PGD – 6-phosphogluconate dehydrogenase, decarboxylating in Oryctolagus cuniculus

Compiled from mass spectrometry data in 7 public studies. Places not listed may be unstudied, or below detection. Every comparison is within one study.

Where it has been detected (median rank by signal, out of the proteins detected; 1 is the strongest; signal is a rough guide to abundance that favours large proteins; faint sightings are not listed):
• liver (Oryctolagus cuniculus with Rabbit haemorrhagic disease virus) — no. 210 of 1200 (1 study)
• liver — no. 220 of 800 (3 studies, 180 to 230)
• heart left ventricle — no. 550 of 4300 (1 study)
• seminal plasma — no. 180 of 460 (1 study)

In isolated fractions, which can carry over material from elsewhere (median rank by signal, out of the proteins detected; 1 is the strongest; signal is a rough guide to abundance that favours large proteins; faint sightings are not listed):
• brain, extracellular vesicles — no. 240 of 1600 (1 study)

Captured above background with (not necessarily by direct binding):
• anti-DHFR immunoprecipitates from rabbit reticulocyte lysate containing in vitro synthesized DHFR | Atp5 presequence-DHFR pull-down vs DHFR alone | quantified only in Atp5-DHFR (n=3)